KTN1 – Kinectin 1 in Bos taurus [A0A3Q1LVS2]

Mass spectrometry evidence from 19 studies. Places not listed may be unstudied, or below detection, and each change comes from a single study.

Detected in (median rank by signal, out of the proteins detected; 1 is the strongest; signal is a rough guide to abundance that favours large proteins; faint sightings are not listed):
- arcuate nucleus | rank 77 of 4300 (1 study)
- testis | rank 81 of 4400 (1 study)
- rumen epithelium | rank 81 of 3000 (1 study)
- embryo | rank 110 of 1700 (1 study)
- 4-6 cell embryo | rank 140 of 1600 (1 study)
- anterior pituitary | rank 230 of 3800 (1 study)
- 8-12 cell embryo | rank 160 of 1600 (1 study)
- kidney | rank 410 of 5200 (1 study)
- blastocyst | rank 380 of 2200 (2 studies, 180 to 580)
- MDBK cells (Bos taurus with Caprine alphaherpesvirus 1) | rank 500 of 3100 (1 study)
- MDBK cells | rank 510 of 3100 (1 study)
- granulosa cells | rank 860 of 4100 (1 study)
- corpus luteum | rank 640 of 1700 (1 study)
- myoblasts | rank 1300 of 4800 (1 study)
- cumulus cells | rank 900 of 2100 (1 study)
- submandibular gland | rank 1200 of 3100 (1 study)
- endometrial epithelial cells | rank 970 of 1700 (1 study)
- peripheral blood lymphocytes | rank 1100 of 1900 (1 study)

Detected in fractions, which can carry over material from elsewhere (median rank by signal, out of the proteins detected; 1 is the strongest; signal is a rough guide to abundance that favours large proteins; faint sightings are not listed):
- lens cortex, insoluble fraction | rank 180 of 800 (1 study)
- uterine fluid, extracellular vesicles | rank 370 of 1600 (2 studies, 160 to 580)

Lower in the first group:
- corpus luteum of German Fleckvieh dairy cows; pregnancy month >7 vs month 1-2: 2.1-fold (n=8)